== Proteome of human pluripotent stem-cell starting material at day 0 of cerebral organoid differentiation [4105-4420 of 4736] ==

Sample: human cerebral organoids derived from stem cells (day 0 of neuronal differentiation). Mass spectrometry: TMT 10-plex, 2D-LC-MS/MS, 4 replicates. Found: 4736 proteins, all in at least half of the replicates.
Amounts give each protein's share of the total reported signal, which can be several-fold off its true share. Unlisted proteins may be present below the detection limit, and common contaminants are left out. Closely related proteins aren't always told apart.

rank	gene	abundance (ppm)
4105	ABT1	4
4106	SLC16A3	4
4107	TMTC2	4
4108	SNX15	4
4109	PPIL4	4
4110	ALG12	4
4111	LYRM1	3.9
4112	ARPIN	3.9
4113	PRSS23	3.9
4114	MAN1A2	3.9
4115	PEX6	3.9
4116	YBX3	3.9
4117	NOTCH2	3.9
4118	TTC13	3.9
4119	EIF2AK4	3.9
4120	NFIA	3.9
4121	IFT172	3.9
4122	ZNF629	3.9
4123	CHMP6	3.9
4124	CDK4	3.9
4125	SEC24D	3.8
4126	PRORP	3.8
4127	ZKSCAN7/ZNF860	3.8
4128	B4GAT1	3.8
4129	CHAF1B	3.8
4130	DCHS1	3.8
4131	VARS2	3.8
4132	TOMM6	3.8
4133	DNAJB5	3.8
4134	ZC3HAV1	3.8
4135	PLCB4	3.8
4136	RFX3/RFX2	3.8
4137	SNAP25	3.8
4138	FARS2	3.8
4139	DENND10P1/DENND10	3.8
4140	HCCS	3.8
4141	SNX30	3.8
4142	DCTD	3.8
4143	FAM171A2	3.8
4144	PRMT2	3.8
4145	SHMT1	3.7
4146	MOSPD2	3.7
4147	SMARCD2	3.7
4148	PRNP	3.7
4149	SPPL2B	3.7
4150	ROGDI	3.7
4151	EIF4ENIF1	3.7
4152	UAP1	3.7
4153	CD9	3.7
4154	TRAFD1	3.7
4155	PLSCR3	3.7
4156	GTF2H2C/GTF2H2	3.6
4157	NCBP2AS2	3.6
4158	PRPF18	3.6
4159	FAT4	3.6
4160	SLC22A17	3.6
4161	PLXNA3	3.6
4162	RAB4A	3.6
4163	TTC17	3.6
4164	TSNAX	3.6
4165	STK38L	3.6
4166	PXMP2	3.6
4167	POMT1	3.6
4168	CDCA8	3.6
4169	GPD1L	3.6
4170	MRAS	3.6
4171	ARFGAP3	3.6
4172	INTS2	3.5
4173	JMJD6	3.5
4174	PARP2	3.5
4175	UNC119	3.5
4176	CENPB	3.5
4177	FAAP100	3.5
4178	SLC25A21	3.5
4179	PRMT7	3.5
4180	COG6	3.5
4181	RAPGEF5	3.5
4182	NAA38	3.5
4183	PSMD9	3.5
4184	CREBBP	3.5
4185	MED6	3.5
4186	SNTB2	3.4
4187	POLG2	3.4
4188	ATPAF2	3.4
4189	SNIP1	3.4
4190	PDLIM4	3.4
4191	ARSD	3.4
4192	TNIK	3.4
4193	SPECC1L	3.4
4194	TSSC4	3.4
4195	HS6ST1	3.4
4196	TUT4	3.4
4197	ALDH1A1	3.4
4198	MAB21L2/MAB21L1	3.4
4199	SARDH	3.4
4200	LGALS3	3.4
4201	B4GALT7	3.4
4202	SMAP2	3.4
4203	PTS	3.4
4204	ZMIZ2/ZMIZ1	3.4
4205	HMBS	3.3
4206	NMRAL1	3.3
4207	TSC1	3.3
4208	KCTD1/KCTD21	3.3
4209	LRIG1	3.3
4210	PPP1R12C	3.3
4211	CLN5	3.3
4212	PLCB1	3.3
4213	TRAF2	3.3
4214	WDR35	3.3
4215	TAF10	3.3
4216	MRPL35	3.3
4217	NUDT16	3.3
4218	HACD2	3.3
4219	CADM2	3.3
4220	ROBO2	3.3
4221	AKT3	3.2
4222	TECPR1	3.2
4223	YTHDC2	3.2
4224	DCAF8	3.2
4225	MRPL2	3.2
4226	PTRHD1	3.2
4227	CENPF	3.2
4228	DNAJB4	3.2
4229	HSCB	3.2
4230	MTRES1	3.2
4231	ALG11	3.2
4232	UBR1	3.2
4233	ZNF384/ZNF362	3.2
4234	P3H4	3.1
4235	ZDHHC17	3.1
4236	GET1	3.1
4237	KIFC1	3.1
4238	JAM2	3.1
4239	TTC28	3.1
4240	RNF213	3.1
4241	WNK2	3.1
4242	CHCHD5	3.1
4243	WDFY3	3.1
4244	IFIT5	3.1
4245	GMPPA	3.1
4246	SEPTIN8	3.1
4247	STAT2	3.1
4248	ADAM17	3.1
4249	QSOX2	3.1
4250	NUBPL	3.1
4251	IFT74	3.1
4252	TMCC1	3.1
4253	MBD1	3
4254	STARD3	3
4255	BCAM	3
4256	BLOC1S3	3
4257	VPS36	3
4258	PIH1D1	3
4259	VPS28	3
4260	DDX49	3
4261	TRIM26	3
4262	AVL9	3
4263	GFM2	2.9
4264	PPIC	2.9
4265	NUBP1	2.9
4266	ANKRD13A	2.9
4267	CNOT10	2.9
4268	CNOT2	2.9
4269	IQCB1	2.9
4270	SCN3B	2.9
4271	EXTL3	2.9
4272	AHDC1	2.9
4273	PAK3	2.9
4274	RAB30	2.9
4275	PDK2	2.9
4276	ILK	2.9
4277	MED16	2.9
4278	AAMDC	2.9
4279	ATRN	2.9
4280	ERG28	2.9
4281	R3HCC1	2.9
4282	MCRIP1	2.9
4283	RAP2C	2.8
4284	PBK	2.8
4285	EPHB1	2.8
4286	OPCML	2.8
4287	ZNF121	2.8
4288	LSM12	2.8
4289	NMT2	2.8
4290	PIP4K2A	2.8
4291	KCNAB2/KCNAB1	2.8
4292	MECR	2.8
4293	UBE2A	2.8
4294	MRS2	2.8
4295	IGSF1	2.8
4296	ADARB1	2.8
4297	GNA12	2.7
4298	FHL3	2.7
4299	IFT56	2.7
4300	RCC1L	2.7
4301	VCAM1	2.7
4302	PDE6D	2.7
4303	PARL	2.7
4304	TBCC	2.7
4305	EMILIN3	2.7
4306	NT5DC1	2.7
4307	CHD8	2.7
4308	PCBP3	2.7
4309	PPP2R5C	2.7
4310	KIN	2.7
4311	VPS72	2.7
4312	RUFY2	2.7
4313	MARS2	2.7
4314	ZNF131	2.7
4315	SUGP1	2.7
4316	TTK	2.7
4317	MSL3/MSL3B	2.7
4318	HMCES	2.6
4319	GIPC1	2.6
4320	SS18L1	2.6
4321	PDLIM7	2.6
4322	FGFBP3	2.6
4323	PRRT2	2.6
4324	H1-1	2.6
4325	MORC3	2.6
4326	COL3A1	2.6
4327	NRBF2	2.6
4328	CA14	2.6
4329	EN2/EN1	2.6
4330	NEDD1	2.6
4331	D2HGDH	2.6
4332	MAN2C1	2.6
4333	ZNF444	2.5
4334	TBCK	2.5
4335	UBE2V2	2.5
4336	CEP78	2.5
4337	HLTF	2.5
4338	CAMK2A	2.5
4339	GAN	2.5
4340	GAD1/GAD2	2.5
4341	CPT1C	2.5
4342	CD151	2.5
4343	DUS2	2.5
4344	LTN1	2.4
4345	SLC27A3	2.4
4346	SCAF1	2.4
4347	RCOR1	2.4
4348	POLR3C	2.4
4349	MAGI1	2.4
4350	TOE1	2.4
4351	ADAP1	2.4
4352	CANT1	2.4
4353	RAB4B	2.4
4354	DPCD	2.4
4355	NF2	2.4
4356	WASHC2A/WASHC2C	2.4
4357	TRIOBP	2.4
4358	ADNP2	2.4
4359	SPOCK1	2.4
4360	MTF2	2.3
4361	ASL	2.3
4362	PPP1R14B	2.3
4363	MIEN1	2.3
4364	HDAC8	2.3
4365	ZC3H7B	2.3
4366	RBBP5	2.3
4367	RPS6KA5/RPS6KA4	2.3
4368	CPLX2	2.3
4369	NELL2	2.3
4370	FBXO7	2.3
4371	CDK5RAP1	2.2
4372	UBIAD1	2.2
4373	RPAP2	2.2
4374	CHML	2.2
4375	RUNDC3A	2.2
4376	SUFU	2.2
4377	TH	2.2
4378	SNAP23	2.2
4379	MOCS3	2.2
4380	EPHB4/EPHB3	2.2
4381	ACSF2	2.2
4382	TRIM56	2.2
4383	POLG	2.2
4384	FAM91A1	2.2
4385	GFER	2.2
4386	RILPL1	2.2
4387	CCDC85C	2.2
4388	ZFYVE1	2.1
4389	KCNN3/KCNN2	2.1
4390	DNM1	2.1
4391	COQ8A	2.1
4392	MTMR6	2.1
4393	MEPCE	2.1
4394	TCAF1	2.1
4395	ATXN3	2.1
4396	PDZD11	2.1
4397	HS1BP3	2.1
4398	GALM	2
4399	ATP5MF	2
4400	CEP135	2
4401	RFX1	2
4402	R3HDM1	2
4403	CROT	2
4404	USP4	2
4405	POTEE/POTEF	2
4406	ADGRL1	2
4407	SLC6A9	2
4408	SLC1A4	2
4409	SELENON	2
4410	SLC9A7	2
4411	LIMK1	2
4412	TACC2	2
4413	CCDC50	2
4414	ATP6V0D2	2
4415	KDM3A	2
4416	UBAP2	2
4417	POU3F3	2
4418	SPATA20	2
4419	RAPH1	1.9
4420	MT-ND5	1.9